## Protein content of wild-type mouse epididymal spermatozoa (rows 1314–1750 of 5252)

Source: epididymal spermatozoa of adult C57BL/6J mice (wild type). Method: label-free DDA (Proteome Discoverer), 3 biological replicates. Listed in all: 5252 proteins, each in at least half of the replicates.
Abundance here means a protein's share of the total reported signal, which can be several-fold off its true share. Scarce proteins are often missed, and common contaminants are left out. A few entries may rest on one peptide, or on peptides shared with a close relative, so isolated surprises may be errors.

3-ketodihydrosphingosine reductase (Kdsr): 50 ppm; DnaJ homolog subfamily B member 11 (Dnajb11): 50 ppm; Ran-specific GTPase-activating protein (Ranbp1): 50 ppm; RAB11 binding and LisH domain, coiled-coil and HEAT repeat containing (Relch): 50 ppm; Programmed cell death 6-interacting protein (Pdcd6ip): 50 ppm; Syntaxin 2 (Stx2): 50 ppm; 2-aminoethanethiol dioxygenase (Ado): 50 ppm; Aldo-keto reductase family 1, member B10 (Akr1b10): 50 ppm; Adipocyte plasma membrane-associated protein (Apmap): 50 ppm; 4-hydroxyphenylpyruvate dioxygenase-like protein (Hpdl): 50 ppm; Lysophospholipase D GDPD1 (Gdpd1): 50 ppm; Adenosine 5'-monophosphoramidase HINT2 (Hint2): 50 ppm; Transmembrane protein 249 (Tmem249): 50 ppm; Glycogen phosphorylase, brain form (Pygb): 50 ppm; Electrogenic aspartate/glutamate antiporter SLC25A13, mitochondrial (Slc25a13): 50 ppm; Oxidation resistance protein 1 (Oxr1): 49 ppm; [Pyruvate dehydrogenase (acetyl-transferring)] kinase isozyme 3, mitochondrial (Pdk3): 49 ppm; Matrin-3 (Matr3): 49 ppm; Serine/threonine-protein phosphatase 6 catalytic subunit (Ppp6c): 49 ppm; Small ribosomal subunit protein uS9 (Rps16): 49 ppm; Polyunsaturated fatty acid lipoxygenase ALOX15 (Alox15): 49 ppm; Glycerophosphodiester phosphodiesterase domain-containing protein 4 (Gdpd4): 49 ppm; Nicastrin (Ncstn): 49 ppm; Synaptic vesicle membrane protein VAT-1 homolog (Vat1): 48 ppm; Transmembrane emp24 domain-containing protein 3 (Tmed3): 48 ppm; Exostosin-like 1 (Extl1): 48 ppm; Uncharacterized protein C6orf163 homolog (Gm136): 48 ppm; High mobility group protein B1 (Hmgb1): 48 ppm; IQ motif and ankyrin repeat containing 1 (Iqank1): 48 ppm.
Pyrroline-5-carboxylate reductase 2 (Pycr2): 48 ppm; V-type proton ATPase subunit G 1 (Atp6v1g1): 48 ppm; Cystatin-B (Cstb): 48 ppm; Small ribosomal subunit protein uS4 (Rps9): 48 ppm; Omega-amidase NIT2 (Nit2): 48 ppm; Carbonyl reductase [NADPH] 3 (Cbr3): 48 ppm; PDZ and LIM domain protein 1 (Pdlim1): 48 ppm; Actin-related protein 2/3 complex subunit 2 (Arpc2): 48 ppm; AP-2 complex subunit alpha-2 (Ap2a2): 47 ppm; Short-chain specific acyl-CoA dehydrogenase, mitochondrial (Acads): 47 ppm; Peptide-N(4)-(N-acetyl-beta-glucosaminyl)asparagine amidase (Ngly1): 47 ppm; Protein MIX23 (Mix23): 47 ppm; BolA family member 3 (Bola3): 47 ppm; Vitamin D-binding protein (Gc): 47 ppm; Platelet-activating factor acetylhydrolase (Pla2g7): 47 ppm; Sec23 interacting protein (Sec23ip): 47 ppm; Argininosuccinate lyase (Asl): 47 ppm; Heterogeneous nuclear ribonucleoprotein K (Hnrnpk): 47 ppm; Nucleoporin 205 (Nup205): 47 ppm; Transmembrane p24 trafficking protein 7 (Tmed7): 47 ppm; ADP-ribose pyrophosphatase, mitochondrial (Nudt9): 47 ppm; Protein FAM78A (Fam78a): 47 ppm; Heterogeneous nuclear ribonucleoprotein D0 (Hnrnpd): 47 ppm; Acyl-CoA 6-desaturase (Fads2): 47 ppm; Surfeit locus protein 4 (Surf4): 46 ppm; Cytochrome P450 4A12A (Cyp4a12a): 46 ppm; Inactive serine protease 45 (Prss45): 46 ppm; Indolethylamine N-methyltransferase (Inmt): 46 ppm; Catechol O-methyltransferase (Comt): 46 ppm.
m-AAA protease-interacting protein 1, mitochondrial (Maip1): 46 ppm; Deoxyribose-phosphate aldolase (Dera): 46 ppm; Glutamine rich 2 (Qrich2): 46 ppm; Small COPII coat GTPase SAR1B (Sar1b): 46 ppm; ATPase GET3 (Get3): 46 ppm; Cilia- and flagella-associated protein 90 (Cfap90): 46 ppm; Transthyretin (Ttr): 46 ppm; Tissue alpha-L-fucosidase (Fuca1): 46 ppm; 5-demethoxyubiquinone hydroxylase, mitochondrial (Coq7): 46 ppm; DCN1-like protein 1 (Dcun1d1): 46 ppm; Eukaryotic translation initiation factor 3 subunit I (Eif3i): 46 ppm; Serine/threonine-protein phosphatase PP1-beta catalytic subunit (Ppp1cb): 45 ppm; Transmembrane 9 superfamily member 2 (Tm9sf2): 45 ppm; Calicin (Ccin): 45 ppm; Serine protease HTRA1 (Htra1): 45 ppm; Chitinase domain-containing protein 1 (Chid1): 45 ppm; Beta-hexosaminidase subunit beta (Hexb): 45 ppm; Ring finger protein 213 (Rnf213): 45 ppm; Ferritin, mitochondrial (Ftmt): 45 ppm; NADH-cytochrome b5 reductase 1 (Cyb5r1): 45 ppm; Phenylalanine--tRNA ligase alpha subunit (Farsa): 45 ppm; Kinectin 1 (Ktn1): 45 ppm; Stromal interaction molecule 1 (Stim1): 45 ppm; Glomulin (Glmn): 45 ppm; NAD-dependent protein deacetylase sirtuin-2 (Sirt2): 45 ppm; ATP-dependent 6-phosphofructokinase, liver type (Pfkl): 45 ppm; ADP-ribosylation factor-like protein 8B (Arl8b): 45 ppm; Dolichyl-diphosphooligosaccharide--protein glycosyltransferase subunit MAGT1 (Magt1): 45 ppm; Estradiol 17-beta-dehydrogenase 11 (Hsd17b11): 45 ppm.
Polypeptide N-acetylgalactosaminyltransferase 2 (Galnt2): 45 ppm; Regulator of microtubule dynamics protein 2 (Rmdn2): 45 ppm; Cystatin-13 (Cst13): 45 ppm; Dihydroorotate dehydrogenase (quinone), mitochondrial (Dhodh): 44 ppm; NADH dehydrogenase [ubiquinone] 1 beta subcomplex subunit 11, mitochondrial (Ndufb11b): 44 ppm; Flotillin-2 (Flot2): 44 ppm; Eukaryotic translation initiation factor 3 subunit L (Eif3l): 44 ppm; Quinone oxidoreductase (Cryz): 44 ppm; Thioredoxin (Txn): 44 ppm; Signal peptide peptidase-like 2B (Sppl2b): 44 ppm; CAAX prenyl protease 1 homolog (Zmpste24): 44 ppm; Histone H1.0 (H1-0): 44 ppm; Splicing factor, proline- and glutamine-rich (Sfpq): 44 ppm; Leucine-rich repeat-containing protein 1 (Lrrc1): 44 ppm; Glutathione S-transferase theta-4 (Gstt4): 44 ppm; Pre-mRNA-processing-splicing factor 8 (Prpf8): 44 ppm; COP9 signalosome complex subunit 2 (Cops2): 44 ppm; Extended synaptotagmin-1 (Esyt1): 44 ppm; NADH dehydrogenase [ubiquinone] 1 beta subcomplex subunit 11, mitochondrial (Ndufb11): 44 ppm; Nuclear migration protein nudC (Nudc): 44 ppm; Dynein regulatory complex subunit 7 (Drc7): 43 ppm; Splicing factor 3b, subunit 1 (Sf3b1): 43 ppm; Embigin (Emb): 43 ppm; Histone-arginine methyltransferase CARM1 (Carm1): 43 ppm; Cysteine and glycine-rich protein 1 (Csrp1): 43 ppm; Programmed cell death protein 5 (Pdcd5): 43 ppm; c-Myc-binding protein (Mycbp): 43 ppm; Tapasin (Tapbp): 43 ppm; Glutathione peroxidase 1 (Gpx1): 43 ppm.
Nucleoside diphosphate kinase homolog 5 (Nme5): 43 ppm; Guanine nucleotide-binding protein G(I)/G(S)/G(T) subunit beta-1 (Gnb1): 43 ppm; Lanosterol synthase (Lss): 43 ppm; MICOS complex subunit Mic25 (Chchd6): 43 ppm; Regulator of G-protein signaling 22 (Rgs22): 43 ppm; Polypyrimidine tract-binding protein 1 (Ptbp1): 43 ppm; Iron-sulfur cluster transfer protein NUBPL (Nubpl): 43 ppm; Alpha-mannosidase 2 (Man2a1): 42 ppm; Very-long-chain (3R)-3-hydroxyacyl-CoA dehydratase 3 (Hacd3): 42 ppm; Translocon-associated protein subunit delta (Ssr4): 42 ppm; E3 ubiquitin-protein ligase RNF126 (Rnf126): 42 ppm; DnaJ homolog subfamily A member 3, mitochondrial (Dnaja3): 42 ppm; Lysosome-associated membrane glycoprotein 2 (Lamp2): 42 ppm; RNA-binding protein FXR1 (Fxr1): 42 ppm; Transaldolase (Taldo1): 42 ppm; Enoyl-CoA delta isomerase 2 (Eci2): 42 ppm; Tubulin beta-2B chain (Tubb2b): 42 ppm; AP-2 complex subunit alpha-1 (Ap2a1): 42 ppm; 4a-hydroxytetrahydrobiopterin dehydratase (Pcbd2): 42 ppm; Glutathione synthetase (Gss): 42 ppm; Protein phosphatase 6, regulatory subunit 3 (Ppp6r3): 42 ppm; Lysosome-associated membrane glycoprotein 1 (Lamp1): 42 ppm; Actin-related protein 2/3 complex subunit 3 (Arpc3): 42 ppm; BRI3-binding protein (Bri3bp): 42 ppm; Sodium/hydrogen exchanger 9B1 (Slc9b1): 42 ppm; Serine/threonine-protein phosphatase 2A 56 kDa regulatory subunit gamma isoform (Ppp2r5c): 42 ppm; RAD23 homolog A, nucleotide excision repair protein (Rad23a): 42 ppm; Glia maturation factor beta (Gmfb): 42 ppm; Ufm1-specific protease 2 (Ufsp2): 42 ppm.
Citramalyl-CoA lyase, mitochondrial (Clybl): 42 ppm; NLR family member X1 (Nlrx1): 41 ppm; Ketosamine-3-kinase (Fn3krp): 41 ppm; Protein transport protein Sec61 subunit alpha isoform 1 (Sec61a1): 41 ppm; Cilia- and flagella-associated protein 251 (Cfap251): 41 ppm; Leucine rich repeat containing 18 (Lrrc18): 41 ppm; Proteasome subunit beta type-8 (Psmb8): 41 ppm; Lysosomal alpha-glucosidase (Gaa): 41 ppm; Long-chain fatty acid transport protein 2 (Slc27a2): 41 ppm; Testis-expressed protein 44 (Tex44): 41 ppm; Solute carrier family 25 member 35 (Slc25a35): 41 ppm; Spectrin alpha chain, erythrocytic 1 (Spta1): 41 ppm; Methionine--tRNA ligase, cytoplasmic (Mars1): 41 ppm; Programmed cell death protein 6 (Pdcd6): 41 ppm; Nucleoside diphosphate kinase homolog 7 (Nme7): 41 ppm; Inositol 1,4,5-trisphosphate-gated calcium channel ITPR3 (Itpr3): 41 ppm; Translin-associated factor X-interacting protein 1 (Tsnaxip1): 41 ppm; von Willebrand factor A domain-containing protein 8 (Vwa8): 41 ppm; Lymphocyte antigen 6 complex locus protein G5b (Ly6g5b): 41 ppm; Large ribosomal subunit protein uL14 (Rpl23): 41 ppm; Kininogen-1 (Kng1): 41 ppm; Neural cell adhesion molecule 1 (Ncam1): 41 ppm; NADH dehydrogenase [ubiquinone] 1 alpha subcomplex subunit 1 (Ndufa1): 41 ppm; Coatomer subunit beta (Copb1): 40 ppm; Peroxiredoxin-4 (Prdx4): 40 ppm; Spectrin beta chain (Sptb): 40 ppm; Izumo sperm-egg fusion protein 2 (Izumo2): 40 ppm; Golgi associated RAB2 interactor family member 4 (Garin4): 40 ppm; Aminoacyl tRNA synthetase complex-interacting multifunctional protein 1 (Aimp1): 40 ppm.
Ubiquitin carboxyl-terminal hydrolase 15 (Usp15): 40 ppm; Thioredoxin domain-containing protein 8 (Txndc8): 40 ppm; Inositol hexakisphosphate kinase 1 (Ip6k1): 40 ppm; Proline dehydrogenase 1, mitochondrial (Prodh): 40 ppm; ADP-ribosylation factor 4 (Arf4): 40 ppm; Enkurin (Enkur): 40 ppm; Mitochondrial import receptor subunit TOM22 homolog (Tomm22): 40 ppm; Amine oxidase [flavin-containing] B (Maob): 39 ppm; Complex III assembly factor LYRM7 (Lyrm7): 39 ppm; Solute carrier family 22 member 14 (Slc22a14): 39 ppm; Large ribosomal subunit protein eL30 (Rpl30): 39 ppm; Heterogeneous nuclear ribonucleoprotein F (Hnrnpf): 39 ppm; Protein CEBPZOS (Cebpzos): 39 ppm; Leucine rich repeat containing 57 (Lrrc57): 39 ppm; Tripeptidyl-peptidase 1 (Tpp1): 39 ppm; Leucine-rich repeat-containing protein 71 (Lrrc71): 39 ppm; Phosphoribosyl pyrophosphate synthetase-associated protein 1 (Prpsap1): 39 ppm; Zinc finger, NFX1-type containing 1 (Znfx1): 39 ppm; Arginase-2, mitochondrial (Arg2): 39 ppm; V-type proton ATPase subunit D (Atp6v1d): 39 ppm; Large ribosomal subunit protein uL6 (Rpl9-ps6): 39 ppm; Transmembrane protein 126A (Tmem126a): 38 ppm; Hypoxanthine-guanine phosphoribosyltransferase (Hprt1): 38 ppm; BOS complex subunit NOMO1 (Nomo1): 38 ppm; Eukaryotic translation initiation factor 6 (Eif6): 38 ppm; Pregnancy zone protein (Pzp): 38 ppm; Testis-specific serine/threonine-protein kinase 2 (Tssk2): 38 ppm; Long-chain fatty acid transport protein 4 (Slc27a4): 38 ppm; Ferritin heavy chain (Fth1): 38 ppm.
Cilia- and flagella-associated protein 161 (Cfap161): 38 ppm; Ribose-5-phosphate isomerase (Rpia): 38 ppm; Farnesyl pyrophosphate synthase (Fdps): 38 ppm; Heat shock 70 kDa protein 1A (Hspa1a): 38 ppm; Mitochondrial import inner membrane translocase subunit TIM14 (Dnajc19): 38 ppm; Sideroflexin-1 (Sfxn1): 38 ppm; Switch-associated protein 70 (Swap70): 38 ppm; Protein transport protein Sec61 subunit beta (Sec61b): 38 ppm; Prosaposin (Psap): 38 ppm; H-2 class I histocompatibility antigen, D-B alpha chain (H2-D1): 38 ppm; Frataxin, mitochondrial (Fxn): 38 ppm; Coronin-1A (Coro1a): 37 ppm; Signal peptidase complex catalytic subunit SEC11 (Sec11a): 37 ppm; Folate receptor alpha (Folr1): 37 ppm; Apolipoprotein A-IV (Apoa4): 37 ppm; Sperm-associated microtubule inner protein 10 (Spmip10): 37 ppm; Beta-galactosidase-1-like protein 3 (Glb1l3): 37 ppm; Guanine deaminase (Gda): 37 ppm; NEDD8-activating enzyme E1 regulatory subunit (Nae1): 37 ppm; Protein SPATA31F3 (Spata31f3): 37 ppm; Ran-binding protein 3 (Ranbp3): 37 ppm; Huntingtin (Htt): 37 ppm; Small ribosomal subunit protein uS19 (Rps15): 37 ppm; Armadillo repeat-containing protein 3 (Armc3): 37 ppm; Murinoglobulin-1 (Mug1): 37 ppm; Retinol dehydrogenase 14 (Rdh14): 37 ppm; AP-1 complex subunit mu-1 (Ap1m1): 37 ppm; Actin-related protein 2/3 complex subunit 4 (Arpc4): 36 ppm; Mitochondrial transcription rescue factor 1 (Mtres1): 36 ppm.
Cilia- and flagella-associated protein 263 (Cfap263): 36 ppm; G-protein coupled receptor family C group 5 member B (Gprc5b): 36 ppm; C-1-tetrahydrofolate synthase, cytoplasmic (Mthfd1): 36 ppm; Histone H2A.V (H2az2): 36 ppm; Eukaryotic translation initiation factor 4 gamma 2 (Eif4g2): 36 ppm; Long-chain-fatty-acid--CoA ligase 4 (Acsl4): 36 ppm; Protein FAM24A (Fam24a): 36 ppm; Small ribosomal subunit protein eS8 (Rps8): 36 ppm; Uncharacterized protein C10orf62 homolog (Q80Y39): 36 ppm; Sorting nexin-5 (Snx5): 36 ppm; Acyl-coenzyme A thioesterase 13 (Acot13): 36 ppm; Mitochondrial import inner membrane translocase subunit Tim21 (Timm21): 35 ppm; Phosphoserine phosphatase (Psph): 35 ppm; Ribonuclease inhibitor (Rnh1): 35 ppm; Cilia- and flagella-associated protein 70 (Cfap70): 35 ppm; SEC14-like protein 2 (Sec14l2): 35 ppm; 1,5-anhydro-D-fructose reductase (Akr1e2): 35 ppm; Major vault protein (Mvp): 35 ppm; UDP-glucose 4-epimerase (Gale): 35 ppm; Histone H1.5 (H1-5): 35 ppm; Capicua transcriptional repressor (Cic): 35 ppm; Protein SERAC1 (Serac1): 35 ppm; Dual E2 ubiquitin-conjugating enzyme/E3 ubiquitin-protein ligase BIRC6 (Birc6): 35 ppm; Serine/arginine-rich splicing factor 1 (Srsf1): 35 ppm; Dolichyl-diphosphooligosaccharide--protein glycosyltransferase subunit STT3A (Stt3a): 35 ppm; Hydroxymethylglutaryl-CoA lyase, mitochondrial (Hmgcl): 35 ppm; Ciliary microtubule inner protein 2C (Cimip2c): 35 ppm; Biliverdin reductase A (Blvra): 35 ppm; UDP-glucuronosyltransferase 1A7 (Ugt1a7): 35 ppm.
Mitochondrial import receptor subunit TOM40 homolog (Tomm40): 35 ppm; Serine/threonine-protein phosphatase 5 (Ppp5c): 35 ppm; Brefeldin A-inhibited guanine nucleotide-exchange protein 1 (Arfgef1): 35 ppm; Metaxin-1 (Mtx1): 35 ppm; Splicing factor 3B subunit 3 (Sf3b3): 35 ppm; Large ribosomal subunit protein eL29 (Rpl29): 35 ppm; LY6/PLAUR domain containing 9 (Lypd9): 35 ppm; Nuclear pore complex protein Nup98-Nup96 (Nup98): 35 ppm; Unconventional myosin-Ic (Myo1c): 35 ppm; Ras-related protein Ral-B (Ralb): 34 ppm; Long-chain-fatty-acid--CoA ligase 5 (Acsl5): 34 ppm; Serine protease 44 (Prss44): 34 ppm; Testis expressed 48 (Tex48): 34 ppm; FAS-associated factor 1 (Faf1): 34 ppm; Very-long-chain 3-oxoacyl-CoA reductase (Hsd17b12): 34 ppm; Pituitary tumor-transforming gene 1 protein-interacting protein (Pttg1ip): 34 ppm; 60S ribosomal protein L18a (Rpl18a): 34 ppm; ATP-binding cassette sub-family A member 17 (Abca17): 34 ppm; Rab GDP dissociation inhibitor alpha (Gdi1): 34 ppm; Syntaxin-7 (Stx7): 34 ppm; Transforming growth factor beta-1-induced transcript 1 protein (Tgfb1i1): 34 ppm; Proteasome activator complex subunit 1 (Psme1): 34 ppm; Stromal cell-derived factor 2-like protein 1 (Sdf2l1): 34 ppm; Eukaryotic translation initiation factor 3 subunit D (Eif3d): 34 ppm; Ribose-phosphate pyrophosphokinase 2 (Prps2): 34 ppm; Cilia- and flagella-associated protein 53 (Cfap53): 34 ppm; Polymerase delta-interacting protein 2 (Poldip2): 33 ppm; Phosducin-like protein 2 (Pdcl2): 33 ppm; Vesicle-associated membrane protein-associated protein B (Vapb): 33 ppm.
Mitochondrial carrier 1 (Mtch1): 33 ppm; Cation channel sperm-associated protein 3 (Catsper3): 33 ppm; Heterogeneous nuclear ribonucleoprotein A1 (Hnrnpa1): 33 ppm; FAS-associated factor 2 (Faf2): 33 ppm; Elongation factor Ts, mitochondrial (Tsfm): 33 ppm; Mitochondrial glutathione transporter SLC25A40 (Slc25a40): 33 ppm; Kinesin-1 heavy chain (Kif5b): 33 ppm; Sulfhydryl oxidase (Gfer): 33 ppm; UDP-N-acetylglucosamine transporter (Slc35a3): 33 ppm; Junction plakoglobin (Jup): 33 ppm; Transmembrane glycoprotein NMB (Gpnmb): 33 ppm; Phospholipase A-2-activating protein (Plaa): 33 ppm; Reticulocalbin-2 (Rcn2): 33 ppm; Glycerol kinase (Gk): 33 ppm; Serine protease 42 (Prss42): 33 ppm; ATP-dependent RNA helicase DDX3X (Ddx3x): 33 ppm; Leucine-rich repeat and death domain-containing protein 1 (Lrrd1): 33 ppm; Coiled-coil domain-containing protein 39 (Ccdc39): 33 ppm; Fibronectin (Fn1): 33 ppm; Sperm microtubule inner protein 7 (Spmip7): 32 ppm; Argininosuccinate synthase (Ass1): 32 ppm; Aldehyde dehydrogenase, cytosolic 1 (Aldh1a7): 32 ppm; Protein phosphatase methylesterase 1 (Ppme1): 32 ppm; Stomatin-like protein 2, mitochondrial (Stoml2): 32 ppm; Fibrous sheath-interacting protein 2-like (Fsip2l): 32 ppm; Aldehyde dehydrogenase X, mitochondrial (Aldh1b1): 32 ppm; Nesprin-2 (Syne2): 32 ppm; Ubiquitin-conjugating enzyme E2 R1 (Cdc34): 32 ppm; START domain-containing protein 10 (Stard10): 32 ppm.
1-phosphatidylinositol 4,5-bisphosphate phosphodiesterase zeta-1 (Plcz1): 32 ppm; EF-hand calcium-binding domain-containing protein 5 (Efcab5): 32 ppm; Golgi to ER traffic protein 4 homolog (Get4): 32 ppm; Cathepsin B (Ctsb): 32 ppm; Sorting nexin-1 (Snx1): 32 ppm; Ankyrin 1, erythroid (Ank1): 32 ppm; DDB1- and CUL4-associated factor 6 (Dcaf6): 32 ppm; Cell adhesion molecule CEACAM10 (Ceacam10): 32 ppm; Lysophosphatidylcholine acyltransferase 2B (Lpcat2b): 31 ppm; Thioredoxin-like 1 (Txnl1): 31 ppm; Small ribosomal subunit protein uS17 (Rps11): 31 ppm; Androglobin (Adgb): 31 ppm; Mitochondrial pyruvate carrier 1 (Mpc1): 31 ppm; Actin-related protein 2/3 complex subunit 1B (Arpc1b): 31 ppm; Cilia- and flagella-associated protein 184 (Cfap184): 31 ppm; N-acetylneuraminate-9-phosphate synthase (Nans): 31 ppm; Acyl-protein thioesterase 1 (Lypla1): 31 ppm; Small ribosomal subunit protein uS14 (Rps29): 31 ppm; Protein FAM209 (Fam209): 31 ppm; Actin-related protein T3 (Actrt3): 31 ppm; Serpin H1 (Serpinh1): 31 ppm; Mitochondrial nucleoid-associated protein 1 (Mtnap1): 31 ppm; Nucleoporin NUP35 (Nup35): 31 ppm; Beta-defensin (Defb23): 31 ppm; Coiled-coil domain-containing protein 6 (Ccdc6): 31 ppm; DnaJ homolog subfamily C member 5B (Dnajc5b): 31 ppm; Arginyl aminopeptidase (aminopeptidase B) (Rnpep): 31 ppm; E3 ubiquitin-protein ligase RNF123 (Rnf123): 31 ppm; HIG1 domain family, member 1A (Higd1a): 31 ppm.
Mitochondrial adenyl nucleotide antiporter SLC25A24 (Slc25a24): 31 ppm; rRNA 2'-O-methyltransferase fibrillarin (Fbl): 31 ppm; Guanine nucleotide-binding protein G(i) subunit alpha-2 (Gnai2): 31 ppm; Endoplasmic reticulum aminopeptidase 1 (Erap1): 31 ppm; Dynamin-2 (Dnm2): 31 ppm; Galectin-3-binding protein (Lgals3bp): 31 ppm; Ubiquitin-conjugating enzyme E2 K (Ube2k): 31 ppm; Methyltransferase like 7A1 (Tmt1a): 31 ppm; V-type proton ATPase subunit E 1 (Atp6v1e1): 30 ppm; Branched-chain-amino-acid aminotransferase, mitochondrial (Bcat2): 30 ppm; ENAH actin regulator (Enah): 30 ppm; Maleylacetoacetate isomerase (Gstz1): 30 ppm; Coiled-coil domain-containing protein 42 (Ccdc42): 30 ppm; Ubiquitin thioesterase OTUB1 (Otub1): 30 ppm; Polypeptide N-acetylgalactosaminyltransferase 1 (Galnt1): 30 ppm; Sideroflexin-3 (Sfxn3): 30 ppm; Myeloid-derived growth factor (Mydgf): 30 ppm; Carboxylic ester hydrolase (Ces1e): 30 ppm; Cytochrome c oxidase subunit 3 (mt-Co3): 30 ppm; Inosine-5'-monophosphate dehydrogenase 2 (Impdh2): 30 ppm; Dynein light chain (BC048507): 30 ppm; Centrin-1 (Cetn1): 30 ppm; Phosphatidylserine lipase ABHD16A (Abhd16a): 30 ppm; Sperm-associated antigen 16 protein (Spag16): 30 ppm; Protein CASP (Cux1): 30 ppm; DnaJ homolog subfamily B member 4 (Dnajb4): 30 ppm; Paraspeckle component 1 (Pspc1): 30 ppm; Pyridoxal kinase (Pdxk): 30 ppm; Lipoamide acyltransferase component of branched-chain alpha-keto acid dehydrogenase complex, mitochondrial (Dbt): 29 ppm.
Ciliary microtubule inner protein 4 (Cimip4): 29 ppm; Tetratricopeptide repeat, ankyrin repeat and coiled-coil containing 2 (Tanc2): 29 ppm; Ribosomal protein 10 (Rpl10): 29 ppm; Rab GTPase-binding effector protein 2 (Rabep2): 29 ppm; Alpha-2-HS-glycoprotein (Ahsg): 29 ppm; Glycerol-3-phosphate dehydrogenase 1-like protein (Gpd1l): 29 ppm; Eukaryotic peptide chain release factor GTP-binding subunit ERF3A (Gspt1): 29 ppm; Tetratricopeptide repeat protein 38 (Ttc38): 29 ppm; Small ribosomal subunit protein eS27 (Rps27): 29 ppm; Mitochondrial import inner membrane translocase subunit Tim17-B (Timm17b): 29 ppm; Cilia- and flagella-associated protein 206 (Cfap206): 29 ppm; Ras-related protein Rab-18 (Rab18): 29 ppm; A kinase anchor protein 12 (Akap12): 29 ppm; Integrin beta (Itgb2): 29 ppm; Acyl-Coenzyme A binding domain containing 7 (Acbd7): 29 ppm; Rho GTPase-activating protein 1 (Arhgap1): 29 ppm; ATP-binding cassette, sub-family A member 14 (Abca14): 29 ppm; EF-hand calcium-binding domain-containing protein 9 (Efcab9): 29 ppm; Coatomer subunit delta (Arcn1): 29 ppm; Plasminogen receptor (KT) (Plgrkt): 29 ppm; EF-hand domain-containing family member B (Efhb): 29 ppm; Putative aspartate aminotransferase, cytoplasmic 2 (Got1l1): 29 ppm; Lamina-associated polypeptide 2, isoforms beta/delta/epsilon/gamma (Tmpo): 29 ppm; Mitochondrial peptide methionine sulfoxide reductase (Msra): 28 ppm; DnaJ homolog subfamily A member 1 (Dnaja1): 28 ppm; Adenylosuccinate synthetase isozyme 2 (Adss2): 28 ppm; palmitoyl-protein hydrolase (Lyplal1): 28 ppm; Inactive ribonuclease-like protein 9 (Rnase9): 28 ppm; Tektin bundle-interacting protein 1 (Tektip1): 28 ppm.
Galectin-1 (Lgals1): 28 ppm; Translocation protein SEC63 homolog (Sec63): 28 ppm; Mitochondrial thiamine pyrophosphate carrier (Slc25a19): 28 ppm; ferroxidase (Cp): 28 ppm; Small nuclear ribonucleoprotein Sm D2 (Snrpd2): 28 ppm; Beta-galactosidase (Glb1): 28 ppm; Septin-2 (Septin2): 28 ppm; DnaJ homolog subfamily B member 6 (Dnajb6): 28 ppm; Ras-related protein Rab-1B (Rab1b): 28 ppm; Eukaryotic translation initiation factor 2 subunit 1 (Eif2s1): 28 ppm; Carbonic anhydrase 3 (Ca3): 28 ppm; 3-mercaptopyruvate sulfurtransferase (Mpst): 28 ppm; BCL-6 corepressor (Bcor): 28 ppm; Large ribosomal subunit protein uL22 (Rpl17): 28 ppm; Annexin A7 (Anxa7): 28 ppm; Actin-related protein 2 (Actr2): 28 ppm; Cullin-2 (Cul2): 28 ppm; Dynein regulatory complex protein 10 (Iqcd): 28 ppm; Septin (Septin7): 28 ppm; Sepiapterin reductase (Spr): 28 ppm; Annexin A4 (Anxa4): 28 ppm; Zinc transporter SLC39A7 (Slc39a7): 28 ppm; Nucleoporin p58/p45 (Nup58): 28 ppm; Selenide, water dikinase 1 (Sephs1): 28 ppm; Coiled-coil domain containing 40 (Ccdc40): 28 ppm; Diablo IAP-binding mitochondrial protein (Diablo): 28 ppm; Acidic leucine-rich nuclear phosphoprotein 32 family member A (Anp32a): 28 ppm; DCC-interacting protein 13-alpha (Appl1): 27 ppm; Nascent polypeptide-associated complex subunit alpha, muscle-specific form (Naca): 27 ppm.
Actinin, alpha 1 (Actn1): 27 ppm; Cilia- and flagella-associated protein 107 (Cfap107): 27 ppm.